# MRPL30, 39S ribosomal protein L30, mitochondrial, Sus scrofa [A0A5G2QUN8]

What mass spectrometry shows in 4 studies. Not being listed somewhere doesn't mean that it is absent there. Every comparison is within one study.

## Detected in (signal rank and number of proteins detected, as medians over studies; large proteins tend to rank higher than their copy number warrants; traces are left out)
  duodenum — #990 of 3500 (1 study)
  distal colon — #1200 of 3200 (1 study)
  proximal colon — #1300 of 3500 (1 study)
  ileum — #1300 of 3300 (1 study)
  stomach pylorus — #1300 of 3000 (1 study)
  anterior pituitary cells — #2400 of 6400 (1 study)
  jejunum — #1800 of 3500 (1 study)
  liver — #2900 of 5600 (1 study)
  pancreatic ductal organoids — #4000 of 8300 (1 study)